## carB – Carbamoyl phosphate synthase large chain in Bordetella pertussis [Q7VY97]

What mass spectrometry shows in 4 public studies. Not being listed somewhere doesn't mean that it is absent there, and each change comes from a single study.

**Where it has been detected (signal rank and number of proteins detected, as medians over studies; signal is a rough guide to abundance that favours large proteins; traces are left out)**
- cultured cells  rank 250 of 1500 (4 studies, 180 to 350)

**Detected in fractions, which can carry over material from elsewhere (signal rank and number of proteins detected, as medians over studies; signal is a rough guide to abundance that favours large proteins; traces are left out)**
- cultured cells, culture medium  rank 110 of 710 (1 study)

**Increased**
- iron-depleted vs iron-replete medium, hfq mutant, in Bordetella pertussis Tohama I cultured in Steiner-Scholte medium: 1.9-fold (n=4)

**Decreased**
- hfq deletion vs wild type, both in iron-replete medium, in Bordetella pertussis Tohama I cultured in Steiner-Scholte medium: 1.7-fold (n=4)
- JN1 rplN 5'-UTR mutant vs wild type, in Bordetella pertussis Tohama I bacterial cells grown in Stainer-Scholte medium: 2-fold (n=3)